Title: TENT2 – Poly(A) RNA polymerase GLD2, Homo sapiens

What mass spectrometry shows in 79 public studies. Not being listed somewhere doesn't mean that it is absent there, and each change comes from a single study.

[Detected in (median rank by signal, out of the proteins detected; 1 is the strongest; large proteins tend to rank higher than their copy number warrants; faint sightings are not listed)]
OVCAR-8 cells	no. 920 of 6000 (1 study)
LS180 cells	no. 2200 of 11000 (1 study)
mesenchymal stem cells	no. 2400 of 6300 (1 study)
MEG-01 cells	no. 2800 of 7400 (1 study)
SUM159PT cells	no. 3100 of 6400 (1 study)
soleus muscle	no. 3000 of 5800 (1 study)
TEX cells	no. 3700 of 6800 (1 study)
HEK293T cells	no. 4300 of 8500 (3 studies, 3400 to 6500)
CD4+ T cells	no. 4200 of 7700 (2 studies, 3400 to 5100)
MD55A3 cells	no. 4200 of 7700 (1 study)
K562 cells	no. 4000 of 7000 (6 studies, 1200 to 5400)
monocyte-derived macrophages	no. 3700 of 5800 (1 study)
QBI-293 cells	no. 4100 of 7000 (1 study)
iPSC-derived endothelial cells	no. 4100 of 6700 (1 study)
blastocyst	no. 3800 of 5800 (1 study)
MIA PaCa-2 cells	no. 4400 of 7700 (2 studies, 3600 to 5200)
RC-K8 cells	no. 4500 of 7800 (1 study)
HEK293 cells	no. 4800 of 8800 (2 studies, 3700 to 5900)
iPSC-derived cardiomyocytes	no. 5500 of 11000 (1 study)
HUVEC	no. 4100 of 6000 (1 study)
NCI-H929 cells	no. 4900 of 8500 (1 study)
OPM-2 cells	no. 4800 of 8100 (1 study)
KM12C cells	no. 4400 of 6800 (1 study)
MM.1S cells	no. 4700 of 7600 (2 studies, 4500 to 4800)
JJN-3 cells	no. 5000 of 8400 (1 study)
VL-17A cells	no. 4200 of 6100 (1 study)
H460 cells	no. 4400 of 6500 (1 study)
AML cells	no. 4500 of 6600 (1 study)
TIG-3 cells	no. 4500 of 6700 (1 study)
MEL202 R625G-DEG cells	no. 5100 of 7900 (1 study)
A549 cells (Homo sapiens with Influenza A virus)	no. 5300 of 8600 (1 study)
iPSC-derived macrophages	no. 4900 of 7200 (2 studies, 3500 to 6400)
LP-1 cells	no. 5200 of 8100 (1 study)
HT-1080 cells	no. 5400 of 8500 (2 studies, 5200 to 5600)
D283 Med cells	no. 5700 of 9600 (1 study)
MV4-11 cells	no. 5000 of 7400 (3 studies, 3700 to 5100)
PSN1 cells	no. 5600 of 8900 (1 study)
cancer cell lines	no. 5100 of 7300 (1 study)
HepG2 cells	no. 5700 of 9000 (2 studies, 5400 to 5900)
induced pluripotent stem cells	no. 5400 of 8000 (3 studies, 3300 to 6700)
T-REx-293 cells	no. 5900 of 8900 (1 study)
lymphoma cell lines	no. 6100 of 9100 (1 study)
HEK293 Flp-In cells	no. 5900 of 8400 (1 study)
SH-SY5Y cells	no. 6300 of 9200 (2 studies, 6000 to 6500)
MDA-MB-468 cells	no. 6800 of 11000 (1 study)
prostate cancer cells	no. 6700 of 9600 (1 study)
SK-MEL-28 cells	no. 7100 of 11000 (1 study)
Huh7 cells	no. 7300 of 11000 (1 study)

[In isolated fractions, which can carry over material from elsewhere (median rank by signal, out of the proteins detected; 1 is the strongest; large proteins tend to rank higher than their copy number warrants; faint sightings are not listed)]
SU-DHL-5 cells, chromatin	no. 220 of 3400 (1 study)

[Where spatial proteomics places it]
nucleus	Flp-In 293 cells, HEK293 cells

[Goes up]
MG132 (from 2 h after infection) vs no MG132, in vaccinia virus infection at 12 h — human HFFF-TERT fibroblasts — 1.6x (n=3)
MERS-CoV infection (24 h) vs mock — human Huh7 hepatoma cells — 1.4x (n=3)
SW620 vs SW480 cells — human SW620 colorectal adenocarcinoma cells vs human SW480 colorectal adenocarcinoma cells — 1.5x (n=3)
TBXT-inhibiting DARPin D4 vs control DARPin E3_5, both with non-targeting sgRNA — human UM-Chor1 chordoma cells expressing Cas9 — 2.6x (n=3)

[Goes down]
riboflavin-deficient vs 1 µM riboflavin medium, 96 h — human A375 melanoma cells — 1.7x (n=5)
influenza A virus infection (18 h) vs mock — human A549 cells — 2x (n=3)
orthochromatic stage vs polychromatophilic stage — FACS-sorted erythroid cells from in vitro differentiation of human CD34+ hematopoietic stem and progenitor cells — 1.5x (n=4)
auxin-induced UPF1 depletion (24 h) vs DMSO — human HCT116 cells with auxin-inducible degron-tagged UPF1 — 1.9x (n=4)
BI03058451 (1 µM, 24 h) vs DMSO — human HEK293 cells — 1.5x (n=3)
CC-885 (1 µM, 24 h) vs DMSO — human HEK293 cells — 1.3x (n=3)
day 1 vs day 0 of neuronal differentiation — H9 human embryonic stem cells differentiating into induced neurons by NGN2 induction — 1.5x (n=2)
day 2 vs day 0 of neuronal differentiation — H9 human embryonic stem cells differentiating into induced neurons by NGN2 induction — 1.6x (n=2)
day 4 vs day 0 of neuronal differentiation — H9 human embryonic stem cells differentiating into induced neurons by NGN2 induction — 1.7x (n=2)
day 6 vs day 0 of neuronal differentiation — H9 human embryonic stem cells differentiating into induced neurons by NGN2 induction — 2.1x (n=2); this study has 3 more such comparisons
day 7 of neuronal induction vs undifferentiated iPSCs — human iPSC-derived cells carrying doxycycline-inducible NGN2, cultured feeder-free — 2x (n=3)
day 7 of neuronal differentiation vs undifferentiated iPSCs — human KOLF2.1J iPSCs differentiated into neurons in culture — 1.7x (n=5)
day 10 of neuronal differentiation vs undifferentiated iPSCs — human KOLF2.1J iPSCs differentiated into neurons in culture — 3.8x (n=5)
day 14 of neuronal differentiation vs undifferentiated iPSCs — human KOLF2.1J iPSCs differentiated into neurons in culture — 2.4x (n=5)
day 21 of neuronal differentiation vs undifferentiated iPSCs — human KOLF2.1J iPSCs differentiated into neurons in culture — 6.8x (n=5)
ATP6V1E1 knockdown vs non-targeting control — lysosomes isolated by Lyso-IP from human K562 CRISPRi cells (total lysosomal extract) — 2.6x (n=3)
MALAT1 knockdown vs negative control — human LM3 hepatocellular carcinoma cells — quantified only in control (n=3)
compound T (48 h) vs DMSO — human LNCaP cells — 1.8x (n=3)
E14 (1 µM, 18 h) vs DMSO — human MM.1S multiple myeloma cells — 2.4x (n=4)
5 uM brequinar (24 h) vs DMSO — human PaTu-8988T pancreatic cancer cells — 1.7x (n=3)
compound T (48 h) vs DMSO — human PC3 cells — 1.7x (n=3)
MVA infection (4 h) vs mock-infected (4 h) — PMA-differentiated human THP-1 macrophages — 1.6x (n=2)
MVA infection (12 h) vs mock-infected (12 h) — PMA-differentiated human THP-1 macrophages — 2.1x (n=2)
MVA infection with cytosine arabinoside (12 h) vs mock-infected (12 h) — PMA-differentiated human THP-1 macrophages — 2x (n=2)

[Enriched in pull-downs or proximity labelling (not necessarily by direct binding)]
Flag-YTHDC1 pull-down vs empty vector pull-down — anti-FLAG pull-downs from human HEK293T cells — 5.9x (n=3)

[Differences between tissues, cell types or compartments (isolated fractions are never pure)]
nuclear vs cytoplasmic fraction, mock-infected — Homo sapiens foreskin fibroblasts — quantified only in Nucleus mock (n=3)
nuclear fraction vs cytoplasmic fraction — Homo sapiens HEK293F cells — quantified only in nucleus input (n=4)

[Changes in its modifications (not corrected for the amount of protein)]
S116 phosphorylation (Q6PIY7): 10% serum (10 min) vs untreated — human BT-474 cells — 2x higher (n=4)
S116 phosphorylation (Q6PIY7): 10% serum (10 min) vs untreated — human cardiac myocytes (HCM) in culture — 4.3x higher (n=4)
S116 phosphorylation (Q6PIY7): 10% serum (10 min) vs untreated — human HaCaT cells — 3.4x higher (n=4)
S116 phosphorylation (Q6PIY7): 10% serum (10 min) vs untreated — human MIA PaCa-2 cells — 2.5x higher (n=4)
S116 phosphorylation (Q6PIY7): 10% serum (10 min) vs untreated — human ML-1 cells — 2.3x higher (n=4)
S62 phosphorylation (Q6PIY7): 10% serum (10 min) vs untreated — human cardiac myocytes (HCM) in culture — 2.1x higher (n=4)
S62 phosphorylation (Q6PIY7): 10% serum (10 min) vs untreated — human DLD-1 cells — 2.4x higher (n=4)
S62 phosphorylation (Q6PIY7): 10% serum (10 min) vs untreated — human ML-1 cells — 1.9x higher (n=4)